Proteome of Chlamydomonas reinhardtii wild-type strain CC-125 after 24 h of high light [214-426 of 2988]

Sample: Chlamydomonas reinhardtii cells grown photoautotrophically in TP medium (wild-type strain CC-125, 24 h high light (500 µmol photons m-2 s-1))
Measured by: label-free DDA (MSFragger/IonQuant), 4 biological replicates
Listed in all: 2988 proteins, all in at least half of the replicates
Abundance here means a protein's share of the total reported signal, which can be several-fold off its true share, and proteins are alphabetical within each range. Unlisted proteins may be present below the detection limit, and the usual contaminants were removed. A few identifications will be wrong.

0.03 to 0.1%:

| symbol | protein |
| --- | --- |
| AAD1 | Acetohydroxyacid dehydratase___(1 of 1) 4.2.1.9 - Dihydroxy-acid dehydratase |
| AAT1 | //unknown protein// |
| ACC1 | Acetyl-CoA carboxylase___(1 of 1) K01962 - acetyl-CoA carboxylase carboxyl transferase subunit alpha (accA) |
| ACH1 | Aconitate hydratase___(1 of 1) 4.2.1.3 - Aconitate hydratase / Citrate(isocitrate) hydro-lyase |
| ADH1 | Dual function alcohol/acetaldehyde dehydrogenase___(1 of 3) 1.2.1.10 |
| ADK3 | Adenylate kinase___(1 of 1) PTHR23359:SF72 - ADENYLATE KINASE FAMILY PROTEIN |
| AGS1 | Argininosuccinate synthase___(1 of 1) 6.3.4.5 - Argininosuccinate synthase / Citrulline--aspartate ligase |
| AGT1 | Alanine-glyoxylate transaminase___(1 of 2) K00830 - alanine-glyoxylate transaminase / serine-glyoxylate transaminase / serine-pyruvate transaminase (AGXT) |
| ANR1 | Anaerobiosis-Related protein 1 |
| APE2 | solute carrier family 35 protein___(1 of 1) PTHR11132//PTHR11132:SF31 - SOLUTE CARRIER FAMILY 35 // TRIOSE PHOSPHATE/PHOSPHATE TRANSLOCATOR TPT, CHLOROPLASTIC |
| APX4 | Ascorbate peroxidase___(1 of 3) 1.11.1.11 - L-ascorbate peroxidase / Ascorbic acid peroxidase |
| ARL3 | ADP-ribosylation factor-like protein 3 |
| ASA1 | Mitochondrial F1F0 ATP synthase associated protein 1 |
| ASA2 | Mitochondrial F1F0 ATP synthase associated protein 2 |
| ASA3 | Mitochondrial F1F0 ATP synthase associated protein 3 |
| ASA4 | Mitochondrial F1F0 ATP synthase associated protein 4 |
| ASA5 | Mitochondrial F1F0 ATP synthase associated protein 5 |
| ASA6 | Mitochondrial F1F0 ATP synthase associated protein 6 |
| ASA7 | Mitochondrial F1F0 ATP synthase associated protein 7 |
| ASA8 | Mitochondrial F1F0 ATP synthase associated protein 8 |
| ASD1 | Aspartate semialdehyde dehydrogenase___(1 of 1) 1.2.1.11 - Aspartate-semialdehyde dehydrogenase / L-aspartate-beta-semialdehyde dehydrogenase |
| ATP3 | Mitochondrial F1F0 ATP synthase, gamma subunit___(1 of 1) K02136 - F-type H+-transporting ATPase subunit gamma (ATPeF1G, ATP5C1, ATP3) |
| atpE | ATP synthase epsilon chain, chloroplastic |
| ATPF2 | ATP synthase subunit b', chloroplastic |
| atpI | ATP synthase subunit a, chloroplastic |
| ATPVA1 | Vacuolar ATP synthase subunit A___(1 of 1) K02145 - V-type H+-transporting ATPase subunit A (ATPeV1A, ATP6A) |
| ATPVB | Vacuolar ATP synthase subunit B___(1 of 1) K02147 - V-type H+-transporting ATPase subunit B (ATPeV1B, ATP6B) |
| ATPVE | Vacuolar ATP synthase subunit E___(1 of 1) K02150 - V-type H+-transporting ATPase subunit E (ATPeV1E, ATP6E) |
| ATPVG | Vacuolar ATP synthase subunit G___(1 of 1) K02152 - V-type H+-transporting ATPase subunit G (ATPeV1G, ATP6G) |
| ATS1 | ATP-sulfurylase___(1 of 2) 2.7.7.4 - Sulfate adenylyltransferase / Sulfurylase |
| BCC1 | Acetyl-CoA biotin carboxyl carrier___(1 of 1) K02160 - acetyl-CoA carboxylase biotin carboxyl carrier protein (accB, bccP) |
| BCC2 | Acetyl-CoA biotin carboxyl carrier___(1 of 12) PF00364 - Biotin-requiring enzyme (Biotin_lipoyl) |
| BCX1 | Acetyl-CoA carboxylase beta-carboxyltransferase subunit___(1 of 1) K01963 - acetyl-CoA carboxylase carboxyl transferase subunit beta (accD) |
| CAM1 | Calmodulin |
| CDC48 | Cell Division Cycle protein 48___(1 of 1) K13525 - transitional endoplasmic reticulum ATPase (VCP, CDC48) |
| CGE1 | GrpE nucleotide release factor___(1 of 1) KOG3003 - Molecular chaperone of the GrpE family |
| CGL102 | NmrA-like domain-containing protein |
| CGL78 | Conserved in the Green Lineage___(1 of 1) PF10674 - Protein of unknown function (DUF2488) (Ycf54) |
| CGL86 | forkhead-associated domain-containing protein___(1 of 1) PTHR23308//PTHR23308:SF29 - NUCLEAR INHIBITOR OF PROTEIN PHOSPHATASE-1 // SUBFAMILY NOT NAMED |
| CGL93 | Uncharacterized protein |
| CHLI1 | Magnesium chelatase subunit I, isoform 1___(1 of 2) PTHR32039//PTHR32039:SF9 - FAMILY NOT NAMED // MAGNESIUM-CHELATASE SUBUNIT CHLI-2, CHLOROPLASTIC |
| CHLREDRAFT_126059 | Small ribosomal subunit protein uS2 |
| CHLRE_01g004900v5 | Similar to Putatative Protease/Amidase___(1 of 3) PTHR11019//PTHR11019:SF1 - THIJ/PFPI // SUBFAMILY NOT NAMED |
| CHLRE_02g081250v5 | unknown protein// |
| CHLRE_02g089550v5 | unknown protein// |
| CHLRE_02g118850v5 | (1 of 1) K08762 - diazepam-binding inhibitor (GABA receptor modulator, acyl-CoA-binding protein) (DBI, ACBP) |
| CHLRE_03g146187v5 | (1 of 1) 1.2.1.38 - N-acetyl-gamma-glutamyl-phosphate reductase / NAGSA dehydrogenase |
| CHLRE_03g199535v5 | low molecular mass early light-induced protein___(1 of 5) PTHR14154//PTHR14154:SF14 - UPF0041 BRAIN PROTEIN 44-RELATED // SUBFAMILY NOT NAMED |
| CHLRE_05g233305v5 | Uncharacterized protein |
| CHLRE_05g242750v5 | (1 of 5) PTHR10795:SF157 - MEMBRANE-BOUND TRANSCRIPTION FACTOR PEPTIDASE, SITE 1 |
| CHLRE_06g275100v5 | Nucleolin___(1 of 1) K11294 - nucleolin (NCL, NSR1) |
| CHLRE_06g300700v5 | Flavin reductase___(1 of 1) PTHR15020//PTHR15020:SF25 - FLAVIN REDUCTASE-RELATED // SUBFAMILY NOT NAMED |
| CHLRE_07g325736v5 | (1 of 16) PF04755 - PAP_fibrillin (PAP_fibrillin) |
| CHLRE_07g344400v5 | (1 of 3) 1.1.1.95 - Phosphoglycerate dehydrogenase / Phosphoglyceric acid dehydrogenase |
| CHLRE_09g393358v5 | (1 of 1) K13199 - plasminogen activator inhibitor 1 RNA-binding protein (SERBP1) |
| CHLRE_09g394450v5 | Ran-binding protein 1___(1 of 1) K15306 - Ran-binding protein 1 (RANBP1) |
| CHLRE_09g401886v5 | (1 of 1) 1.11.1.5 - Cytochrome-c peroxidase |
| CHLRE_09g410250v5 | unknown protein// |
| CHLRE_09g416350v5 | Nucleosome assembly protein___(1 of 2) K11279 - nucleosome assembly protein 1-like 1 (NAP1L1, NRP) |
| CHLRE_10g422350v5 | unknown protein// |
| CHLRE_10g433600v5 | methylenetetrahydrofolate reductase (NADH) |
| CHLRE_11g467535v5 | Uncharacterized protein |
| CHLRE_11g467700v5 | Uroporphyrinogen decarboxylase |
| CHLRE_11g477950v5 | (1 of 4) PTHR16222//PTHR16222:SF17 - ADP-RIBOSYLGLYCOHYDROLASE // SUBFAMILY NOT NAMED |
| CHLRE_11g481126v5 | (1 of 1) PTHR19370:SF90 - NADH-CYTOCHROME B5 REDUCTASE 2 |
| CHLRE_12g533150v5 | (1 of 2) PF07452 - CHRD domain (CHRD) |
| CHLRE_13g566650v5 | (1 of 1) PTHR24096:SF134 - LONG CHAIN ACYL-COA SYNTHETASE 2 |
| CHLRE_13g573400v5 | unknown protein// |
| CHLRE_16g677450v5 | (1 of 2) 5.1.3.15 - Glucose-6-phosphate 1-epimerase |
| CHLRE_16g690431v5 | (1 of 1) 1.3.99.34 - Transferred entry: 1.3.7.11 |
| CHLRE_43g760497v5 | (1 of 1) PTHR11638//PTHR11638:SF96 - ATP-DEPENDENT CLP PROTEASE // SUBFAMILY NOT NAMED |
| CLPC1 | ClpC chaperone, Hsp100 family |
| CMP1 | Carbamoyl phosphate synthase, large subunit___(1 of 1) K01955 - carbamoyl-phosphate synthase large subunit (carB, CPA2) |
| CMP2 | Carbamoyl phosphate synthase, small subunit___(1 of 1) K01956 - carbamoyl-phosphate synthase small subunit (carA, CPA1) |
| COX2B | Mitochondrial cytochrome c oxidase subunit II, protein IIb of split subunit___(1 of 1) K02261 - cytochrome c oxidase subunit 2 (COX2) |
| COX5C | Mitochondrial cytochrome c oxidase 11 kD subunit |
| CP12 | Small protein associating with GAPDH and PRK___(1 of 2) PF02672 - CP12 domain (CP12) |
| CPK3 | Carbohydrate/purine kinase and Flagellar Associated Protein___(1 of 1) K00856 - adenosine kinase (E2.7.1.20, ADK) |
| CPLD30 | Conserved in the Plant Lineage and Diatoms___(1 of 7) PTHR17130 - MITOCHONDRIAL OUTER MEMBRANE PROTEIN 25 |
| CPN20 | Chaperonin 20___(1 of 2) PTHR10772//PTHR10772:SF0 - 10 KDA HEAT SHOCK PROTEIN // 20 KDA CHAPERONIN, CHLOROPLASTIC |
| CPN60A | Chaperonin 60A___(1 of 1) PTHR11353:SF11 - CHAPERONIN 60 SUBUNIT ALPHA 1, CHLOROPLASTIC |
| CPN60B2 | Chaperonin 60B2___(1 of 3) K04077 - chaperonin GroEL (groEL, HSPD1) |
| CPX1 | Coproporphyrinogen III oxidase___(1 of 1) PTHR10755:SF0 - OXYGEN-DEPENDENT COPROPORPHYRINOGEN-III OXIDASE, MITOCHONDRIAL |
| CSP41A |  |
| CSP41B |  |
| CYN19-3 | Cyclophilin___(1 of 1) K09565 - peptidyl-prolyl isomerase F (cyclophilin D) (PPIF) |
| CYN20-1 | Cyclophilin___(1 of 4) K01802 - peptidylprolyl isomerase (E5.2.1.8) |
| CYN38 | Peptidyl-prolyl cis-trans isomerase, cyclophilin-type___(1 of 1) PTHR11071:SF236 - PEPTIDYL-PROLYL CIS-TRANS ISOMERASE CYP38, CHLOROPLASTIC |
| DLD1 | Dihydrolipoyl dehydrogenase___(1 of 1) PTHR22912:SF151 - DIHYDROLIPOYL DEHYDROGENASE, MITOCHONDRIAL |
| DLD2 | (1 of 1) PTHR22912//PTHR22912:SF142 - DISULFIDE OXIDOREDUCTASE // SUBFAMILY NOT NAMED |
| DLE2 | Caltractin |
| DLL1 | Dynein 8 kDa light chain, flagellar outer arm |
| DPA1 | LL-diaminopimelate aminotransferase, putative___(1 of 1) K10206 - LL-diaminopimelate aminotransferase (E2.6.1.83) |
| ELI2 | Early light-inducible protein___(1 of 5) PTHR14154//PTHR14154:SF14 - UPF0041 BRAIN PROTEIN 44-RELATED // SUBFAMILY NOT NAMED |
| FAP332 | Flagellar Associated Protein 332___(1 of 2) PTHR11711:SF181 - ADP-RIBOSYLATION FACTOR A1F |
| FAP340 | Flagellar Associated Protein 340___(1 of 1) PTHR11349:SF44 - NUCLEOSIDE DIPHOSPHATE KINASE II, CHLOROPLASTIC |
| FAP41 | Flagellar Associated Protein 41 |
| FAS2 | Fasciclin-like protein___(1 of 10) PTHR10900 - PERIOSTIN-RELATED |
| FBA1 | Fructose-1,6-bisphosphate aldolase___(1 of 1) PTHR11627//PTHR11627:SF6 - FRUCTOSE-BISPHOSPHATE ALDOLASE // SUBFAMILY NOT NAMED |
| FKB16-3 | peptidyl-prolyl cis-trans isomerase, FKBP-type___(1 of 1) PTHR10516//PTHR10516:SF264 - PEPTIDYL-PROLYL CIS-TRANS ISOMERASE // FK506-BINDING PROTEIN 1 |
| FKB53 | Peptidyl-prolyl cis-trans isomerase, FKBP-type___(1 of 1) K14826 - FK506-binding nuclear protein |
| FKBP12 | Peptidyl-prolyl cis-trans isomerase, FKBP-type, Flagellar Associated___(1 of 1) K09568 - FK506-binding protein 1 |
| GCSP | Glycine cleavage system, P protein___(1 of 1) 1.4.4.2 |
| GCST | Glycine cleavage system, T protein___(1 of 1) K00605 - aminomethyltransferase (gcvT, AMT) |
| GLN1 | Glutamine synthetase___(1 of 2) PTHR20852:SF50 - GLUTAMINE SYNTHETASE CYTOSOLIC ISOZYME 1-1-RELATED |
| GME | GDP-D-mannose 3',5'-epimerase___(1 of 1) 5.1.3.18 - GDP-mannose 3,5-epimerase |
| GPD3 | Glycerol-3-phosphate dehydrogenase/dihydroxyacetone-3-phosphate reductase___(1 of 3) K00006 - glycerol-3-phosphate dehydrogenase (NAD+) (GPD1) |
| GPM1 | Phosphoglucomutase___(1 of 1) PTHR22573//PTHR22573:SF2 - PHOSPHOHEXOMUTASE FAMILY MEMBER // PHOSPHOGLUCOMUTASE |
| GSF1 | Ferredoxin-dependent glutamate synthase___(1 of 1) 1.4.7.1 |
| GYD1 | Glycolate dehydrogenase___(1 of 1) K18930 - D-lactate dehydrogenase (dld) |
| HCF136 | Photosystem II stability/assembly factor HCF136___(1 of 1) PTHR32010:SF6 - PHOTOSYSTEM II STABILITY/ASSEMBLY FACTOR HCF136, CHLOROPLASTIC |
| HEL23 | Cytoplasmic DExD/H-box RNA helicase___(1 of 1) K12614 - ATP-dependent RNA helicase DDX6/DHH1 (DDX6, RCK, DHH1) |
| HON1 | Histone H1___(1 of 3) K11275 - histone H1/5 (H1_5) |
| HON3 | Histone H1___(1 of 3) K11275 - histone H1/5 (H1_5) |
| HSP70C | Heat shock protein 70C___(1 of 1) K04043 - molecular chaperone DnaK (dnaK) |
| HTA14 | Histone H2A___(1 of 30) K11251 - histone H2A (H2A) |
| ICL3 | Putative isocitrate lyase/malate synthase___(1 of 1) 2.7.8.23 - Carboxyvinyl-carboxyphosphonate phosphorylmutase / CPEP phosphonomutase |
| KAR1 | 3-oxoacy-[acyl-carrier-protein] reductase___(1 of 1) PTHR24322//PTHR24322:SF619 - FAMILY NOT NAMED // 3-OXOACYL-[ACYL-CARRIER-PROTEIN] REDUCTASE, CHLOROPLASTIC |
| LCI1 | Low-CO2-inducible membrane protein |
| LCI11C | Low-CO2-inducible membrane protein___(1 of 10) PF01062 - Bestrophin, RFP-TM, chloride channel (Bestrophin) |
| LEU1 | Isopropylmalate dehydratase, large subunit___(1 of 1) K01703 - 3-isopropylmalate/(R)-2-methylmalate dehydratase large subunit (leuC) |
| LEU3 | Isopropylmalate dehydrogenase___(1 of 1) 1.1.1.85 - 3-isopropylmalate dehydrogenase / IMDH |
| LHCSR1 | Light-harvesting complex stress-related protein 1, chloroplastic |
| MCT1 | Malonyl-CoA:acyl-carrier-protein transacylase___(1 of 2) K00645 - fabD |
| MET16 | Adenylylphosphosulfate reductase___(1 of 1) 1.8.99.2 - Adenylyl-sulfate reductase |
| MPC5 | Mitochondrial phosphate carrier protein___(1 of 1) K15102 - solute carrier family 25 (mitochondrial phosphate transporter), member 3 (SLC25A3, PHC, PIC) |
| MPPA2 | Mitochondrial processing peptidase alpha subunit and Complex III Core II subunit___(1 of 1) PTHR11851:SF120 - MITOCHONDRIAL-PROCESSING PEPTIDASE SUBUNIT ALPHA-2 |
| MTT1 | Mitochondrial transcription termination factor___(1 of 13) PF02536 - mTERF (mTERF) |
| NAR1.2 | Inorganic carbon channel localized at chloroplast membrane___(1 of 6) PTHR30520//PTHR30520:SF0 - FORMATE TRANSPORTER-RELATED // FORMATE TRANSPORTER 1-RELATED |
| NIP1 | NaCl-inducible protein |
| NOP1 | Nucleolar protein, Component of C/D snoRNPs___(1 of 1) K14563 - rRNA 2'-O-methyltransferase fibrillarin (NOP1, FBL) |
| OMT2 | Oxoglutarate:malate antiporter___(1 of 2) PTHR10283:SF76 - DICARBOXYLATE TRANSPORTER 1, CHLOROPLASTIC |
| PDC2 | Pyruvate dehydrogenase, E1 component, alpha subunit___(1 of 1) PTHR11516:SF25 - PYRUVATE DEHYDROGENASE E1 COMPONENT SUBUNIT ALPHA-3, CHLOROPLASTIC |
| PDH2 | Pyruvate dehydrogenase E1 beta subunit___(1 of 1) PTHR11624:SF76 - PYRUVATE DEHYDROGENASE E1 COMPONENT SUBUNIT BETA-2, CHLOROPLASTIC-RELATED |
| PDI2 | Protein disulfide isomerase___(1 of 1) PTHR18929:SF87 - PROTEIN C03H12.1, ISOFORM A |
| PETs | Polyprotein of EF-Ts, chloroplastic |
| PFL1 | Pyruvate-formate lyase___(1 of 1) 2.3.1.54 - Formate C-acetyltransferase / Pyruvate formate-lyase |
| PGI1 | Phosphoglucose isomerase___(1 of 1) 5.3.1.9 - Glucose-6-phosphate isomerase / Phosphosaccharomutase |
| PGL1 | 6-phosphogluconolactonase___(1 of 2) 3.1.1.31 - 6-phosphogluconolactonase |
| PGRL1 | Proton-gradient related-like___(1 of 1) PTHR31032//PTHR31032:SF1 - FAMILY NOT NAMED // PGR5-LIKE PROTEIN 1A, CHLOROPLASTIC-RELATED |
| PHC2 | Pherophorin-chlamydomonas homolog 2___(1 of 70) PF12499 - Pherophorin (DUF3707) |
| PHC5 | Pherophorin-chlamydomonas homolog 5___(1 of 70) PF12499 - Pherophorin (DUF3707) |
| PHO2 | Starch phosphorylase___(1 of 2) 2.4.1.1 - Glycogen phosphorylase / Polyphosphorylase |
| PRPL10 | Chloroplast ribosomal protein L1___(1 of 1) K02864 - large subunit ribosomal protein L10 (RP-L10, MRPL10, rplJ) |
| PRPL11 | Chloroplast ribosomal protein L11___(1 of 1) PTHR11661//PTHR11661:SF7 - 60S RIBOSOMAL PROTEIN L12 // 50S RIBOSOMAL PROTEIN L11, CHLOROPLASTIC-RELATED |
| PRPL13 | Chloroplast ribosomal protein L13___(1 of 1) PTHR11545:SF7 - 50S RIBOSOMAL PROTEIN L13, CHLOROPLASTIC |
| PRPL17 | Chloroplast ribosomal protein L17___(1 of 1) PTHR14413//PTHR14413:SF17 - RIBOSOMAL PROTEIN L17 // SUBFAMILY NOT NAMED |
| PRPL18 | Chloroplast ribosomal protein L18___(1 of 1) K02881 - large subunit ribosomal protein L18 (RP-L18, MRPL18, rplR) |
| PRPL19 | Chloroplast ribosomal protein L19___(1 of 2) PTHR15680 - RIBOSOMAL PROTEIN L19 |
| PRPL24 | Chloroplast ribosomal protein L24___(1 of 1) PTHR12903:SF1 - 50S RIBOSOMAL PROTEIN L24, CHLOROPLASTIC |
| PRPL28 | Chloroplast ribosomal protein L28, imported to chloroplast___(1 of 1) PTHR13528//PTHR13528:SF5 - 39S RIBOSOMAL PROTEIN L28, MITOCHONDRIAL // SUBFAMILY NOT NAMED |
| PRPL29 | Putative chloroplast ribosomal protein L29 |
| PRPL4 | Chloroplast ribosomal protein L4___(1 of 1) PTHR10746//PTHR10746:SF10 - 50S RIBOSOMAL PROTEIN L4 // 50S RIBOSOMAL PROTEIN L4, CHLOROPLASTIC |
| PRPL6 | Chloroplast ribosomal protein L6___(1 of 1) K02933 - large subunit ribosomal protein L6 (RP-L6, MRPL6, rplF) |
| PRPS1 | Chloroplast Ribosomal Protein S1___(1 of 2) PTHR10724//PTHR10724:SF7 - S1 RNA-BINDING DOMAIN-CONTAINING PROTEIN 1 // RIBOSOMAL PROTEIN S1-RELATED |
| PRPS16 | Chloroplast ribosomal protein S16___(1 of 1) K02959 - small subunit ribosomal protein S16 (RP-S16, MRPS16, rpsP) |
| PRPS17 | Chloroplast ribosomal protein S17___(1 of 3) PTHR10744 - 40S RIBOSOMAL PROTEIN S11 FAMILY MEMBER |
| PRPS20 | Chloroplast ribosomal protein S2___(1 of 1) K02968 - small subunit ribosomal protein S20 (RP-S20, rpsT) |
| PRPS5 | Chloroplast Ribosomal Protein S5___(1 of 2) K02988 - small subunit ribosomal protein S5 (RP-S5, MRPS5, rpsE) |
| PRX3 | Peroxiredoxin, type II___(1 of 2) PTHR10430//PTHR10430:SF16 - PEROXIREDOXIN // PEROXIREDOXIN-5, MITOCHONDRIAL |
| psaC | Photosystem I iron-sulfur center |
| PSB28 | Photosystem II associated subunit 28___(1 of 1) K08903 - photosystem II 13kDa protein (psb28) |
| psbF | Cytochrome b559 subunit beta |
| psbH | Photosystem II reaction center protein H |
| PSBP3 | PsbP-like protein of thylakoid lumen___(1 of 1) PTHR31407:SF4 - PSBP-LIKE PROTEIN 1, CHLOROPLASTIC |
| PSRP1 | Plastid-specific ribosomal protein 1___(1 of 1) PTHR33231//PTHR33231:SF1 - FAMILY NOT NAMED // 30S RIBOSOMAL PROTEIN-RELATED |
| PSRP3 | Plastid-specific ribosomal protein 3___(1 of 1) K19032 - 30S ribosomal protein 3 (PSRP3) |
| PST1 | Phosphoserine aminotransferase___(1 of 1) 2.6.1.52 - Phosphoserine transaminase / PSAT |
| QCR1 | Mitochondrial processing peptidase beta subunit and Complex III Core I subunit___(1 of 1) K17732 - mitochondrial-processing peptidase subunit beta |
| QCR7 | Ubiquinol:cytochrome c oxidoreductase 14 kDa subunit, mitochondrial___(1 of 1) K00417 - ubiquinol-cytochrome c reductase subunit 7 (QCR7, UQCRB) |
| RB47 | Polyadenylate-binding protein RB47___(1 of 1) K13126 - polyadenylate-binding protein (PABPC) |
| RPI1 | Ribose-5-phosphate isomerase___(1 of 1) PTHR11934:SF7 - RIBOSE-5-PHOSPHATE ISOMERASE 1-RELATED |
| RPL12 | Cytosolic 80S ribosomal protein L12___(1 of 1) K02870 - large subunit ribosomal protein L12e (RP-L12e, RPL12) |
| RPL15 | Cytosolic 80S ribosomal protein L15___(1 of 1) K02877 - large subunit ribosomal protein L15e (RP-L15e, RPL15) |
| rpl16 | Large ribosomal subunit protein uL16c |
| rpl2 | Large ribosomal subunit protein uL2c |
| rpl23 | Large ribosomal subunit protein uL23c |
| RPL26 | Cytosolic 80S ribosomal protein L26___(1 of 1) K02898 - large subunit ribosomal protein L26e (RP-L26e, RPL26) |
| RPL30 | Cytosolic 80S ribosomal protein L30___(1 of 1) K02908 - large subunit ribosomal protein L30e (RP-L30e, RPL30) |
| RPL32 | Cytosolic 80S ribosomal protein L32___(1 of 1) K02912 - large subunit ribosomal protein L32e (RP-L32e, RPL32) |
| RPL35A | Cytosolic 80S ribosomal protein L35a___(1 of 1) K02917 - large subunit ribosomal protein L35Ae (RP-L35Ae, RPL35A) |
| RPL38 | Ribosomal protein L38___(1 of 1) K02923 - large subunit ribosomal protein L38e (RP-L38e, RPL38) |
| RPL5 | Cytosolic 80S ribosomal protein L5___(1 of 1) K02932 - large subunit ribosomal protein L5e (RP-L5e, RPL5) |
| rps2-1 | Small ribosomal subunit protein uS2c |
| rps2-2 | Putative ribosomal protein uS2-like |
| RPS23 | Cytosolic 80S ribosomal protein S23___(1 of 1) K02973 - small subunit ribosomal protein S23e (RP-S23e, RPS23) |
| RPS27A | Cytosolic 80S ribosomal protein S27a___(1 of 1) PTHR10666//PTHR10666:SF137 - UBIQUITIN // UBIQUITIN-40S RIBOSOMAL PROTEIN S27A-3 |
| RPS27E1 | Cytosolic 80S ribosomal protein S27, isoform A___(1 of 2) K02978 - small subunit ribosomal protein S27e (RP-S27e, RPS27) |
| RPS29 | Cytosolic 80S ribosomal protein S29___(1 of 1) K02980 - small subunit ribosomal protein S29e (RP-S29e, RPS29) |
| rps3 | Small ribosomal subunit protein uS3c |
| SBE3 | Starch Branching Enzyme___(1 of 3) 2.4.1.18 - 1,4-alpha-glucan branching enzyme / Glycogen branching enzyme |
| SEC61A | SEC61-alpha subunit of ER-translocon___(1 of 1) K10956 - protein transport protein SEC61 subunit alpha (SEC61A) |
| SGA1 |  |
| SHMT1 | Serine hydroxymethyltransferase___(1 of 1) PTHR11680:SF10 - SERINE HYDROXYMETHYLTRANSFERASE 1, MITOCHONDRIAL |
| SHMT2 | Serine hydroxymethyltransferase___(1 of 3) 2.1.2.1 - Glycine hydroxymethyltransferase / Threonine aldolase |
| SMT2 | Sterol-C24-methyltransferase___(1 of 1) 2.1.1.143 - 24-methylenesterol C-methyltransferase / SMT(2) |
| SODA | Superoxide dismutase [Mn], mitochondrial |
| SQD1 | UDP-sulfoquinovose synthase___(1 of 1) 3.13.1.1 - UDP-sulfoquinovose synthase / Sulfite:UDP-glucose sulfotransferase |
| STA2 | Granule-bound starch synthase I___(1 of 2) 2.4.1.242 - NDP-glucose--starch glucosyltransferase / Waxy protein |
| STA6 | ADP-glucose pyrophosphorylase small subunit___(1 of 1) PTHR22572//PTHR22572:SF79 - SUGAR-1-PHOSPHATE GUANYL TRANSFERASE // SUBFAMILY NOT NAMED |
| TAL2 | Putative transaldolase, plastid form___(1 of 1) PTHR10683//PTHR10683:SF10 - TRANSALDOLASE // TRANSALDOLASE-LIKE PROTEIN |
| TEF14 | Thylakoid lumenal protein___(1 of 1) PTHR35742//PTHR35742:SF1 - FAMILY NOT NAMED // THYLAKOID LUMENAL 16.5 KDA PROTEIN, CHLOROPLASTIC |
| TEF30 | conserved expressed protein, SHOOT1 homolog___(1 of 2) PTHR17130//PTHR17130:SF24 - MITOCHONDRIAL OUTER MEMBRANE PROTEIN 25 // GAN |
| TEF5 | Rieske [2Fe-2S] domain, putative, chloroplast location proposed___(1 of 1) PTHR21496:SF0 - RIESKE DOMAIN-CONTAINING PROTEIN |
| THF1 | Chloroplast-localized protein similar to Arabidopsis Thylakoid Formation1___(1 of 1) PTHR34793:SF1 - PROTEIN THYLAKOID FORMATION 1, CHLOROPLASTIC |
| THS1 | Threonine synthase___(1 of 1) 4.2.3.1 - Threonine synthase |
| TIC62 | possible chloroplast protein translocon component Tic62___(1 of 2) PTHR14194:SF71 - PRESTALK A DIFFERENTIATION PROTEIN A |
| TL19 | Thylakoid llumen protein___(1 of 2) PTHR31407//PTHR31407:SF18 - FAMILY NOT NAMED // PSBP DOMAIN-CONTAINING PROTEIN 4, CHLOROPLASTIC |
| TPIC1 | Triose phosphate isomerase___(1 of 1) 5.3.1.1 - Triose-phosphate isomerase / Triosephosphate mutase |
| TRXH | Thioredoxin H-type |
| UAP56 | Exon junction complex component, UAP56 DEAD/DEAH box helicase homolog___(1 of 1) K12812 - ATP-dependent RNA helicase UAP56/SUB2 (UAP56, BAT1, SUB2) |
| UGD2 | UDP-glucose dehydrogenase___(1 of 3) 1.1.1.22 - UDP-glucose 6-dehydrogenase |
| VIPP1 | Vesicle inducing protein in plastids 1___(1 of 2) K03969 - phage shock protein A (pspA) |